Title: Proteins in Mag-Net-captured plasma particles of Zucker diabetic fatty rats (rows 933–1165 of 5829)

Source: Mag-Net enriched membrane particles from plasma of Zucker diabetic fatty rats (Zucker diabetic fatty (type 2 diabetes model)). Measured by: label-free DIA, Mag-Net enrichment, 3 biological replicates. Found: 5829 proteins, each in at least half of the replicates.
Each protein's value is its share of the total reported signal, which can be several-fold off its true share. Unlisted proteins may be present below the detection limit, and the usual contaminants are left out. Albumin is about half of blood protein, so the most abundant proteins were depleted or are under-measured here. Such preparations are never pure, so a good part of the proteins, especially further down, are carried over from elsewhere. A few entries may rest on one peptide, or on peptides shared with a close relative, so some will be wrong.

933. Gp6 [M0R8A3] — 79 ppm
934. Pdha1l1 [D4A5G8] — 79 ppm
935. Galnt2 [A0A8I6AU26] — 79 ppm
936. Ap1b1 [P52303] — 78 ppm, usual location: Golgi and cytoplasmic vesicle
937. Tnpo1 [F1LQP9] — 78 ppm
938. Btd [Q5FVF9] — 78 ppm, usual location: secreted and extracellular space
939. Ube2z [Q3B7D1] — 78 ppm, usual location: cytoplasm and nucleus
940. Tspo [P16257] — 78 ppm, usual location: mitochondrion and membrane
941. Grn [P23785] — 78 ppm, usual location: secreted and lysosome
942. Ap2m1 [P84092] — 78 ppm, usual location: cell membrane and membrane
943. Fbln2 [G3V6X1] — 78 ppm
944. Rnh1 [P29315] — 78 ppm, usual location: cytoplasm and nucleus
945. Tm9sf2 [Q66HG5] — 78 ppm, usual location: endosome membrane and Golgi
946. Slc25a13 [F1LZW6] — 77 ppm, usual location: mitochondrion
947. Mindy1 [Q5BJQ2] — 77 ppm
948. Anxa7 [Q6IRJ7] — 77 ppm
949. H4c2 [P62804] — 77 ppm, usual location: nucleus and chromosome
950. Psmc6 [A0A8I5ZU65] — 77 ppm
951. Ccdc92 [D3ZBX9] — 77 ppm
952. AC118772.1 [A0A096MK07] — 77 ppm
953. Auh [F1LU71] — 77 ppm, usual location: mitochondrion
954. Sh3gl1 [O35964] — 77 ppm, usual location: cytoplasm and early endosome membrane
955. Dlst [Q01205] — 77 ppm, usual location: mitochondrion and nucleus
956. Gstm1 [P04905] — 77 ppm, usual location: cytoplasm
957. Adcy6 [Q03343] — 77 ppm, usual location: cell membrane and cell projection
958. Vcam1 [P29534] — 77 ppm, usual location: cell membrane and secreted
959. Grb2 [P62994] — 77 ppm, usual location: nucleus and cytoplasm
960. Pdlim5 [Q62920] — 76 ppm, usual location: postsynaptic density and presynapse
961. Cad [A0A8I5ZMM2] — 76 ppm
962. Vav3 [A0A8I5ZPB5] — 76 ppm
963. Fbxo6 [Q923V4] — 76 ppm, usual location: cytoplasm
964. Cul1 [A0A8I5Y0H0] — 76 ppm
965. Syk [Q64725] — 76 ppm, usual location: cell membrane and cytoplasm
966. Heg1 [A0A8I6AEF2] — 76 ppm
967. Hnrnpk [P61980] — 76 ppm, usual location: cytoplasm and nucleus
968. AABR07021573.2 [A0A8I5Y704] — 75 ppm
969. AABR07044388.2 [A0A8I6AJ44] — 75 ppm
970. Pck2 [A0A8I6AH39] — 75 ppm
971. Slc18a2 [Q01827] — 75 ppm, usual location: cytoplasmic vesicle and secretory vesicle
972. Tmem30a [Q6AY41] — 75 ppm, usual location: membrane and Golgi
973. Dnah8 [F1MAM6] — 75 ppm
974. Eif2s2 [Q6P685] — 74 ppm
975. Eif4g2 [A0A8I6A1T4] — 74 ppm
976. Nceh1 [B2GV54] — 74 ppm, usual location: cell membrane and microsome
977. F2rl3 [Q920E0] — 74 ppm, usual location: cell membrane
978. Angpt1 [O35460] — 74 ppm, usual location: secreted
979. Mcu [A0A0G2K059] — 74 ppm
980. Arrb1 [P29066] — 73 ppm, usual location: cytoplasm and nucleus
981. Hexa [Q641X3] — 73 ppm, usual location: lysosome
982. Ipo9 [D4A857] — 73 ppm
983. Lmf2 [A1L1J9] — 73 ppm, usual location: endoplasmic reticulum
984. Ppp1cc [P63088] — 73 ppm, usual location: cytoplasm and nucleus
985. Mink1 [F1LP90] — 73 ppm, usual location: cytoplasm and postsynaptic density
986. Lrrc59 [Q5RJR8] — 73 ppm, usual location: microsome membrane and endoplasmic reticulum
987. Gpi [Q6P6V0] — 73 ppm, usual location: cytoplasm and secreted
988. Sdf2l1 [D4A9Y0] — 73 ppm
989. Rab3gap1 [P69735] — 73 ppm, usual location: cytoplasm and endoplasmic reticulum
990. Xylt2 [Q9EPI0] — 73 ppm, usual location: Golgi and secreted
991. Acsl5 [O88813] — 73 ppm, usual location: mitochondrion and endoplasmic reticulum
992. Ipo7 [D4AE96] — 72 ppm
993. Tomm70 [Q75Q39] — 72 ppm, usual location: mitochondrion
994. Atp5pd [P31399] — 72 ppm, usual location: mitochondrion
995. Pgrmc1 [P70580] — 72 ppm, usual location: microsome membrane and smooth endoplasmic reticulum membrane
996. Wdr37 [A0A8I6AE33] — 72 ppm
997. Gda [Q9WTT6] — 72 ppm
998. Sec22b [Q4KM74] — 72 ppm, usual location: endoplasmic reticulum and Golgi
999. Creld2 [Q4G063] — 72 ppm, usual location: endoplasmic reticulum
1000. Nrbp1 [A0A8I6GAD6] — 72 ppm
1001. Plcb3 [Q99JE6] — 72 ppm, usual location: cytoplasm and membrane
1002. Xpnpep1 [O54975] — 71 ppm, usual location: cytoplasm
1003. Sec11a [P42667] — 71 ppm, usual location: endoplasmic reticulum
1004. Etfb [Q68FU3] — 71 ppm, usual location: mitochondrion
1005. Pura [P86252] — 71 ppm, usual location: nucleus
1006. Mtss1 [A0A8I6AWT9] — 71 ppm
1007. Mycbp [A0A8I5ZT87] — 71 ppm
1008. Crim1 [D4AEK3] — 71 ppm
1009. Chmp4b [A0A8I5ZP83] — 71 ppm
1010. Cops2 [P61203] — 71 ppm, usual location: cytoplasm and nucleus
1011. Efhd2 [Q4FZY0] — 71 ppm, usual location: membrane raft
1012. M6pr [Q6AY20] — 71 ppm, usual location: lysosome
1013. Letm1 [Q5XIN6] — 70 ppm, usual location: mitochondrion
1014. Suclg2 [A0A8I6AIH6] — 70 ppm
1015. Atp5mg [Q6PDU7] — 70 ppm, usual location: mitochondrion
1016. Spcs2 [D3ZD11] — 70 ppm
1017. Micos13 [M0R719] — 70 ppm
1018. Etfa [P13803] — 70 ppm, usual location: mitochondrion
1019. Eprs1 [A0A8I6GJ92] — 70 ppm
1020. Rps21 [P05765] — 70 ppm, usual location: cytoplasm and cytosol
1021. Myh11 [Q63862] — 70 ppm, usual location: melanosome and cytoplasm
1022. Dis3l2 [A0A0G2K6W6] — 70 ppm
1023. Acad11 [B3DMA2] — 70 ppm, usual location: peroxisome and mitochondrion
1024. Inpp5f [D3ZKG7] — 70 ppm
1025. Aifm1 [Q9JM53] — 70 ppm, usual location: mitochondrion and cytoplasm
1026. Albfm1 [F7FAY5] — 69 ppm
1027. Drg2 [A0A8I5ZWK0] — 69 ppm
1028. Pear1 [E9PTZ1] — 69 ppm
1029. Ap1g1 [A0A8I5Y697] — 69 ppm
1030. Ndufb6 [D3ZZ21] — 69 ppm
1031. P2rx1 [P47824] — 69 ppm, usual location: cell membrane
1032. Ran [P62828] — 69 ppm, usual location: nucleus and cytoplasm
1033. Inpp5a [D3ZZX1] — 69 ppm, usual location: cell membrane and cell projection
1034. Rbpms2 [B5DFF2] — 69 ppm, usual location: cytoplasm and nucleus
1035. Pdxdc1 [A0A0G2K8S0] — 69 ppm
1036. Vat1 [Q3MIE4] — 68 ppm, usual location: cytoplasm and mitochondrion
1037. Abcb9 [Q9QYJ4] — 68 ppm, usual location: lysosome
1038. Ap1s1 [B5DFI3] — 68 ppm
1039. Pdap1 [Q62785] — 67 ppm
1040. Ubr3 [D4A7F0] — 67 ppm
1041. Gdpd2 [D3Z9K9] — 67 ppm
1042. Rab21 [Q6AXT5] — 67 ppm, usual location: endoplasmic reticulum and Golgi
1043. Ap2b1 [P62944] — 67 ppm, usual location: cell membrane and membrane
1044. Scamp2 [A0A8I6GL39] — 67 ppm
1045. Ppp1r12a [Q10728] — 67 ppm, usual location: cytoplasm and cytoskeleton
1046. Pkhd1l1 [D4A9R2] — 67 ppm
1047. Dad1 [P61805] — 67 ppm, usual location: endoplasmic reticulum
1048. Ppp1r12c [A0A0G2K4R1] — 67 ppm
1049. Stxbp1 [P61765] — 67 ppm, usual location: cytoplasm and cytosol
1050. Eml2 [Q6P6T4] — 67 ppm, usual location: cytoplasm and cytoskeleton
1051. Slc40a1 [Q923U9] — 67 ppm, usual location: cell membrane and basolateral cell membrane
1052. Psmd4 [O88321] — 67 ppm
1053. Cc2d1a [Q66HA5] — 67 ppm, usual location: cytoplasm and nucleus
1054. Gps1 [P97834] — 67 ppm, usual location: cytoplasm and nucleus
1055. Arhgap18 [F1LXP8] — 66 ppm
1056. Histone H2B type 1 (Q00715) — 66 ppm, usual location: nucleus and chromosome
1057. Nt5c3a [B2GUX5] — 66 ppm
1058. Fat1 [A0A0G2K5L1] — 66 ppm
1059. Pak2 [Q64303] — 66 ppm, usual location: cytoplasm and nucleus
1060. Hm13 [A0A8I6A6G8] — 66 ppm
1061. Tmem205 [D3ZJZ0] — 66 ppm
1062. P2ry1 [P49651] — 66 ppm, usual location: cell membrane
1063. Prdx6 [O35244] — 66 ppm, usual location: cytoplasm and lysosome
1064. Slit1 [O88279] — 66 ppm, usual location: secreted
1065. Ascc3 [F1LPQ2] — 66 ppm, usual location: nucleus and cytoplasm
1066. Lrch4 [E9PSW6] — 66 ppm
1067. Heatr5b [A0A8I6GJQ5] — 66 ppm
1068. Fam120a [D4AB03] — 65 ppm
1069. Lbp [Q63313] — 65 ppm, usual location: secreted and cytoplasmic granule membrane
1070. Pcyox1 [Q99ML5] — 65 ppm, usual location: lysosome
1071. Dld [Q6P6R2] — 65 ppm, usual location: mitochondrion and nucleus
1072. Samm50 [Q6AXV4] — 65 ppm, usual location: mitochondrion and cytoplasm
1073. Cdipt [P70500] — 65 ppm, usual location: endoplasmic reticulum and cell membrane
1074. ENSRNOG00000070933 [M0RBD5] — 65 ppm
1075. Klc1 [P37285] — 65 ppm, usual location: cell projection and growth cone
1076. Dlgap4 [P97839] — 65 ppm, usual location: membrane
1077. Glrx3 [Q9JLZ1] — 65 ppm, usual location: cytoplasm and cytosol
1078. Fabp5 [P55053] — 64 ppm, usual location: cytoplasm and nucleus
1079. Rab3gap2 [Q5U1Z0] — 64 ppm, usual location: cytoplasm and endoplasmic reticulum
1080. Atg3 [Q6AZ50] — 64 ppm, usual location: cytoplasm
1081. Tmem33 [Q9Z142] — 64 ppm, usual location: endoplasmic reticulum and melanosome
1082. Sh3bgrl2 [A0A0G2K8I0] — 64 ppm
1083. Lamp2 [P17046] — 64 ppm, usual location: lysosome and endosome membrane
1084. Htt [P51111] — 64 ppm, usual location: cytoplasm and nucleus
1085. Psmd6 [F7FGV7] — 63 ppm
1086. Tfrc [Q99376] — 63 ppm, usual location: cell membrane and melanosome
1087. Ccs [Q9JK72] — 63 ppm, usual location: cytoplasm
1088. Rab31 [Q6GQP4] — 63 ppm, usual location: early endosome and Golgi
1089. Pip4k2b [O88377] — 63 ppm, usual location: endoplasmic reticulum and cell membrane
1090. Arih1 [D3ZXL1] — 63 ppm
1091. Cops3 [Q68FW9] — 63 ppm, usual location: cytoplasm and nucleus
1092. Angptl8 [D3ZMI0] — 63 ppm
1093. Ehd4 [Q8R3Z7] — 63 ppm
1094. Vkorc1l1 [Q6TEK3] — 62 ppm, usual location: endoplasmic reticulum
1095. Paics [P51583] — 62 ppm
1096. Pdcd6ip [Q9QZA2] — 62 ppm, usual location: cytoplasm and cytosol
1097. G6pc3 [Q6AZ83] — 62 ppm, usual location: endoplasmic reticulum
1098. Fgfr1op2 [Q6TA25] — 62 ppm, usual location: cytoplasm
1099. Ptpn1 [P20417] — 62 ppm, usual location: endoplasmic reticulum
1100. Psmd8 [F1LMQ3] — 62 ppm
1101. Tmed5 [Q6AXN3] — 62 ppm, usual location: endoplasmic reticulum and Golgi
1102. Arhgdib [Q5M860] — 62 ppm
1103. Ppp2r5c [D4A1A5] — 62 ppm
1104. Eps15 [A0A8I5YC99] — 62 ppm
1105. Psmd11 [F1LMZ8] — 62 ppm, usual location: nucleus and cytoplasm
1106. Inpp5d [P97573] — 62 ppm, usual location: cytoplasm and cell membrane
1107. Myo1e [Q63356] — 61 ppm, usual location: cytoplasm and cytoskeleton
1108. Lnpep [P97629] — 61 ppm, usual location: cell membrane and endomembrane system
1109. Pafah1b2 [O35264] — 61 ppm, usual location: cytoplasm
1110. Pgls [P85971] — 61 ppm, usual location: cytoplasm
1111. Sdf4 [Q91ZS3] — 61 ppm, usual location: Golgi
1112. Map2k1 [Q01986] — 61 ppm, usual location: cytoplasm and cytoskeleton
1113. Atp5mpl [D3Z9R8] — 61 ppm, usual location: mitochondrion
1114. Blmh [P70645] — 61 ppm, usual location: cytoplasm and cytoplasmic granule
1115. Ndufa13 [D3ZE15] — 61 ppm
1116. Atp6v0a1 [P25286] — 61 ppm, usual location: cytoplasmic vesicle and clathrin-coated vesicle membrane
1117. Susd3 [D3Z8I2] — 61 ppm
1118. Aplp2 [P15943] — 61 ppm, usual location: membrane
1119. Golga2 [Q62839] — 61 ppm, usual location: Golgi and endoplasmic reticulum
1120. Comt [P22734] — 61 ppm, usual location: cytoplasm and cell membrane
1121. Serpinb2 [P29524] — 60 ppm, usual location: cytoplasm and secreted
1122. Strn3 [P58405] — 60 ppm, usual location: cytoplasm and membrane
1123. Myo9b [Q63358] — 60 ppm, usual location: cytoplasm and cell cortex
1124. Lrrn4 [F1LTX4] — 60 ppm
1125. Ube4a [Q6P7A2] — 60 ppm, usual location: cytoplasm
1126. Nid2 [B5DFC9] — 60 ppm, usual location: secreted and extracellular space
1127. Slc9a1 [P26431] — 60 ppm, usual location: cell membrane and basolateral cell membrane
1128. Rpsa [P38983] — 60 ppm, usual location: cell membrane and cytoplasm
1129. Arl1 [P61212] — 60 ppm, usual location: Golgi and membrane
1130. Ptprz1 [Q62656] — 60 ppm, usual location: cell membrane and secreted
1131. Babam2 [Q6P7Q1] — 60 ppm, usual location: cytoplasm and nucleus
1132. C2 [A0A8J8YKQ8] — 59 ppm
1133. Sucla2 [F1LM47] — 59 ppm
1134. Dok2 [A0A8I6ALT5] — 59 ppm
1135. Dync1li1 [Q9QXU8] — 59 ppm, usual location: cytoplasm and chromosome
1136. Dock7 [A0A0G2K3H2] — 59 ppm
1137. Eif3f [D4AC36] — 59 ppm
1138. Asgr2 [P08290] — 59 ppm, usual location: membrane
1139. Dars1 [P15178] — 59 ppm, usual location: cytoplasm
1140. Acbd3 [Q7TNY6] — 59 ppm, usual location: Golgi and mitochondrion
1141. Ndufv1 [Q5XIH3] — 59 ppm
1142. Tbc1d15 [F7EZ89] — 59 ppm
1143. Sec61a1 [P61621] — 58 ppm, usual location: endoplasmic reticulum
1144. Septin2 [Q91Y81] — 58 ppm, usual location: cytoplasm and cytoskeleton
1145. Osbpl9 [F1LRE5] — 58 ppm
1146. Antxr2 [A0A8I6A282] — 58 ppm
1147. Pxdn [A0A0G2JWB6] — 58 ppm
1148. Impdh2 [E9PU28] — 58 ppm, usual location: cytoplasm and nucleus
1149. Fam114a2 [A0A8I6APK7] — 58 ppm
1150. Cisd2 [D4AAE9] — 58 ppm
1151. Mrm2 [D3ZGI8] — 58 ppm
1152. Cdc42bpb [Q7TT49] — 58 ppm, usual location: cytoplasm and cell membrane
1153. Ppp4r1 [Q8VI02] — 58 ppm
1154. Slc16a1 [P53987] — 58 ppm, usual location: cell membrane and basolateral cell membrane
1155. Cops8 [Q6P4Z9] — 58 ppm, usual location: cytoplasm and nucleus
1156. Atp8a1 [A0A8I5ZXX6] — 58 ppm
1157. Cyb5r3 [P20070] — 58 ppm, usual location: endoplasmic reticulum and mitochondrion
1158. Asap1 [Q1AAU6] — 58 ppm, usual location: cytoplasm and membrane
1159. Gnas [Q63803] — 58 ppm, usual location: cell membrane and apical cell membrane
1160. Rhof [D3ZRB3] — 57 ppm
1161. Ophn1 [P0CAX5] — 57 ppm, usual location: postsynapse and presynapse
1162. Tnpo2 [D3ZER6] — 57 ppm
1163. Dnaja4 [Q4QR73] — 57 ppm
1164. Tpt1 [P63029] — 57 ppm, usual location: cytoplasm
1165. Uba5 [Q5M7A4] — 57 ppm, usual location: cytoplasm and nucleus